== Homo sapiens CD8A T-cell surface glycoprotein CD8 alpha chain ==

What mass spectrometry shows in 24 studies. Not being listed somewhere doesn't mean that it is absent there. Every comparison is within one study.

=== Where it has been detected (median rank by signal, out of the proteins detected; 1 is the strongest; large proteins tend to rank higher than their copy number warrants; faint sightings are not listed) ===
* CD8+ CAR-T cells: rank 190 of 6400 (1 study)
* CD8+ T cell clones: rank 190 of 2800 (1 study)
* CD3+ T cells: rank 730 of 3100 (1 study)
* CD8+ T cells: rank 650 of 2400 (4 studies, 210 to 730)
* umbilical cord blood: rank 840 of 2200 (1 study)
* thymus: rank 1200 of 3100 (1 study)
* metastatic pancreatic ductal adenocarcinoma tumor: rank 2000 of 7000 (1 study)
* T cells: rank 1700 of 4200 (4 studies, 1400 to 1700)
* jejunal mucosa: rank 2100 of 6400 (1 study)
* jejunal enterocytes: rank 2100 of 6200 (1 study)
* CD4+ CAR-T cells: rank 2000 of 5100 (1 study)
* peripheral blood mononuclear cells: rank 2700 of 6300 (3 studies, 2000 to 2800)
* carotid atherosclerotic plaque: rank 3000 of 4400 (1 study)
* jejunal enteroids: rank 3800 of 6700 (1 study)
* breast tumor: rank 4400 of 6700 (1 study)
* head and neck squamous cell carcinoma tumor: rank 5300 of 9200 (1 study)
* breast: rank 5000 of 7300 (1 study)

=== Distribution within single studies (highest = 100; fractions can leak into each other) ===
* COG-LL-317 cells 100, KARPAS-45 cells 90, TALL-104 cells 80, ALL-SIL cells 62, down to 697 cells 5

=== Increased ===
* TWS119 (7 µmol/L) vs DMSO [chronically stimulated human primary CD8+ T cells expanded in culture]: 2.4-fold (n=3)
* lymphocyte-rich hepatocellular carcinoma vs adjacent normal tissue [formalin-fixed paraffin-embedded liver tissue from patients with hepatocellular carcinoma]: 5.9-fold (n=13)

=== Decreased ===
* stimulation (anti-CD3/CD28, IL-12, IL-18, 18 h) vs IL-2 only [IL-2 expanded human MAIT cells isolated from blood and cultured]: 2.1-fold (n=4)
* chronic vs acute stimulation at day 6 [in vitro stimulated primary human T cells]: 2.1-fold (n=3)
* chronic vs acute stimulation at day 8 [in vitro stimulated primary human T cells]: 3-fold (n=3)

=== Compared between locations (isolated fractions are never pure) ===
* CD8+ T cells vs B cells [Homo sapiens]: quantified only in CD8 T cells (n=4)
* monocytes vs CD8+ T cells [Homo sapiens]: quantified only in CD8 T cells (n=4)